== Mgmt (Methylated-DNA--protein-cysteine methyltransferase) in Mus musculus ==

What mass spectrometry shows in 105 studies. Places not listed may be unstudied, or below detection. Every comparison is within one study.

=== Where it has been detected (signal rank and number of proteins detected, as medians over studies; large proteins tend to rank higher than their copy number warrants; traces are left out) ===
mini-oocytes	#1000 of 6000 (1 study)
γδT17 cells	#1400 of 6100 (1 study)
visceral adipose tissue	#1900 of 8700 (1 study)
ovary	#2000 of 6900 (2 studies, 120 to 3900)
subcutaneous adipose tissue	#2400 of 8700 (1 study)
podocytes	#2500 of 7400 (1 study)
primary myoblasts	#2600 of 6000 (1 study)
lens fiber cells	#1600 of 2300 (1 study)
microglia	#2900 of 7000 (5 studies, 1700 to 5100)
CGR8 cells	#2700 of 6000 (1 study)
astrocytes	#3000 of 6800 (2 studies, 2300 to 3700)
bEnd.3 cells	#2700 of 5300 (2 studies, 2500 to 2800)
skin fibroblasts	#2700 of 5400 (1 study)
Hepa 1-6 cells	#2900 of 6100 (2 studies, 2100 to 3700)
BV-2 cells	#3400 of 8100 (1 study)
spermatogonia	#3300 of 7300 (1 study)
glomeruli	#3900 of 9700 (1 study)
reprogrammed hepatocytes	#2500 of 3800 (1 study)
brown adipose tissue	#3100 of 6000 (4 studies, 1800 to 4000)
Ba/F3 cells	#2900 of 5300 (2 studies, 2500 to 3400)
hepatoma cells	#3700 of 8600 (1 study)
CD4+ T cells	#3200 of 6100 (3 studies, 3000 to 3300)
embryonic stem cells	#3100 of 5600 (11 studies, middle half 2400 to 3600)
testis	#4000 of 9600 (2 studies, 3500 to 4600)
pluripotent stem cells	#3500 of 7000 (1 study)
calvarial osteoblasts	#3000 of 4800 (1 study)
pericytes	#3100 of 5000 (1 study)
muscle stem cells	#3700 of 6900 (1 study)
preCFU-E bone marrow progenitors	#3000 of 4400 (1 study)
kidney glomerulus	#4300 of 8800 (1 study)
neural progenitor cells	#3600 of 6300 (1 study)
B cells	#3700 of 6000 (1 study)
RAW264.7 cells	#3800 of 6200 (1 study)
CD8+ T cells	#3900 of 6700 (1 study)
liver sinusoidal endothelial cells	#3900 of 6500 (1 study)
cultured microglia	#4000 of 7000 (1 study)
immortalized macrophages	#3500 of 4900 (1 study)
liver	#4000 of 6600 (17 studies, middle half 2800 to 4800)
pancreas	#4300 of 7400 (2 studies, 3900 to 4700)
NIH-3T3 cells	#4200 of 6800 (1 study)
colon	#4400 of 7500 (1 study)
gonadal adipose tissue	#4100 of 6400 (1 study)
adipose tissue	#4200 of 6500 (1 study)
cortical astrocytes	#4300 of 6500 (1 study)
T cells	#4200 of 6100 (1 study)
kidney	#4500 of 6800 (1 study)
cortex	#4400 of 6700 (1 study)
subcutaneous white adipose tissue	#4300 of 6100 (1 study)
embryonic fibroblasts	#4400 of 6500 (5 studies, 3000 to 5400)
hippocampus	#4600 of 6800 (1 study)
stomach	#4800 of 7400 (2 studies, 4800 to 4900)
retina	#5000 of 7700 (1 study)
IMG microglial cells	#5400 of 8100 (1 study)

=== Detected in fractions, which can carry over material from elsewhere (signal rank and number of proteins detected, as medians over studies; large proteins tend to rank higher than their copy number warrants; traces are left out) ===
liver, membranes	#190 of 3500 (1 study)

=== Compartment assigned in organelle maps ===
nucleus	liver

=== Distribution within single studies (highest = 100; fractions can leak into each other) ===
microglia 100, BV-2 cells 25, cultured microglia 12

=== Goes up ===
primary B cells from mouse lymph nodes; MYCi361 vs untreated, both activated: 2.4× (n=3)
mouse Ba/F3 cells expressing FLT3-ITD with the insertion in the juxtamembrane domain; quizartinib (24 h) vs untreated: 1.5× (n=4)
bone marrow-derived macrophages differentiated in vitro with M-CSF from C57BL/6J mice; LPS plus dexamethasone vs LPS alone (24 h): 1.7× (n=4)
in vitro activated cytotoxic T lymphocytes from mouse, maintained in IL-2; Usp30 knockout vs wild type, IL-2 maintained: 1.9× (n=4)
in vitro activated cytotoxic T lymphocytes from mouse, maintained in IL-2; Usp30 knockout vs wild type, both restimulated with anti-CD3 for 4.5 h: 1.9× (n=4)
in vitro activated cytotoxic T lymphocytes from mouse, maintained in IL-2; Usp30 knockout vs wild type, both restimulated with anti-CD3 for 4.5 h plus cycloheximide: 1.5× (n=4)
mouse kidney medullary (KM) cells; ethanol vs untreated, in Bbs4 knockout cells: quantified only in Bbs4 KO EtOH (n=3)
cultured primary mouse mast cells; IL-4 vs untreated: 1.5× (n=4)
cultured primary mouse mast cells; IgE and IL-4 vs untreated: 1.5× (n=4)
mouse NIH-3T3 fibroblasts; valinomycin vs vehicle: quantified only in Valinomycin (n=3)
RAW264.7-Dox-Cas9 mouse macrophage cells with Cas9 induced by doxycycline; Psmb7 knockout vs ROSA control knockout, untreated: 2× (n=3)
RAW264.7-Dox-Cas9 mouse macrophage cells with Cas9 induced by doxycycline; Psmb7 knockout vs ROSA control knockout, both stimulated with LPS: 2.1× (n=3)
murine T cells; hypoxia vs normoxia, wild type: 2.2× (n=4)
murine T cells; IRE1 knockout vs wild type: 1.5× (n=3)

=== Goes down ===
primary B cells from mouse lymph nodes, activated in culture; LPS + IL-4 stimulation vs naive: 8.9× (n=3)
primary B cells from mouse lymph nodes; activated vs naive: 6.2× (n=3)
CD19+ B cells sorted from lymph nodes of adult C57BL/6 mice; LPS and IL-4 (24 h) vs naive: 2.2× (n=3)
B cells purified from lymph nodes of adult C57BL/6 mice; anti-CD40 (40 h) vs naive: 1.5× (n=3)
B cells purified from lymph nodes of adult C57BL/6 mice; anti-CD40 + IL-4 (40 h) vs naive: 2.5× (n=3)
B cells purified from lymph nodes of adult C57BL/6 mice; anti-IgM (40 h) vs naive: 5.5× (n=3)
B cells purified from lymph nodes of adult C57BL/6 mice; anti-IgM + anti-CD40 (40 h) vs naive: 16× (n=3); this study has 2 more such comparisons
mouse C3H10T1/2 cells; Acly shRNA knockdown vs control: 1.7× (n=3)
primary CD4+ T cells from mice transduced with an empty vector; CD3/CD28 activation for 48 h vs non-stimulated, empty vector: 1.8× (n=4)
mouse CD8 T cells activated and expanded in culture for 8 days; Dot1l knockout vs wild type: 2× (n=4)
mouse embryonic stem cells (E14TG2a) differentiated towards epiblast-like cells; 48 h of epiblast-like cell induction vs untreated: 4.1× (n=4)
mouse embryonic stem cells (E14TG2a) differentiated towards epiblast-like cells; 72 h of epiblast-like cell induction vs untreated: 4.9× (n=4)
mouse E14Tg2a embryonic stem cells; CHIR99021 only (PD0325901 withdrawn) for 3 days vs 2iL: quantified only in 2iL control (n=3)
female 1.8 XX mouse embryonic stem cells; XO vs XX wild type: 1.6× (n=6)
epiblast-like cells differentiated for 48 h from mouse J1 embryonic stem cells vs naive mouse J1 embryonic stem cells cultured in 2i/LIF; epiblast-like cells (48 h differentiation) vs naive embryonic stem cells, both wild type: 2.1× (n=3)
immortalized adult-derived mouse microglial (IMG) cells; LPS (24 h) vs untreated, in wild type cells: 1.5× (n=3)
immortalized bone-marrow-derived macrophages from mice; extracellular Kdo2-lipid A (1 ng/mL, 24 h) vs untreated: 2.8× (n=3)
immortalized bone-marrow-derived macrophages from mice; transfected Kdo2-lipid A (1 ng/mL, 24 h) vs untreated: 3.2× (n=3)
immortalized bone-marrow-derived macrophages from mice; Pam3CSK4 priming then transfected lipid IVa vs untreated: 2.4× (n=3)
liver of mice fed a choline-deficient, L-amino acid-defined, high-fat diet; CGI-58 ASO vs control ASO, both on CDAHFD: 1.8× (n=6)
livers of adult female mice after 24 h fasting; hepatocyte Tsc1 knockout with RagA GTP vs wild type: 1.3× (n=4)
quiescent primary lung fibroblasts from mice, grown to confluence in culture; 450 mOsm/l medium vs 350 mOsm/l control, both at 37 °C: 2.3× (n=2)
quiescent primary lung fibroblasts from mice, grown to confluence in culture; 32 °C vs 37 °C, both in 350 mOsm/l medium: 1.7× (n=2)
macrophages differentiated in culture from mouse Hoxb8 progenitors with M-CSF; LPS (100 ng/ml, 24 h) vs untrained: 2.2× (n=4)
oocytes isolated from mouse ovaries; postnatal day 5 vs day 2: 2.7× (n=6)
oocytes isolated from mouse ovaries; postnatal day 15 vs day 10: 2.1× (n=6)

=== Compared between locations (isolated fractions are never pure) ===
Mus musculus nuclear extract; kidney vs liver, ZT4: 3.3× lower (n=3)
Mus musculus nuclear extract; kidney vs liver, ZT7: 2.2× lower (n=3)
Mus musculus nuclear extract; kidney vs liver, ZT10: 6.7× lower (n=3)
Mus musculus nuclear extract; lung vs liver, ZT7: 3.6× lower (n=3)
Mus musculus nuclear extract; lung vs liver, ZT10: 4.4× lower (n=3)

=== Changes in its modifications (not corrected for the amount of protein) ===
S199 phosphorylation (P26187): mouse Ba/F3 pro-B cells expressing JAK2 V617F; MEK inhibitor vs DMSO: quantified only in MEK inhibitor (n=4)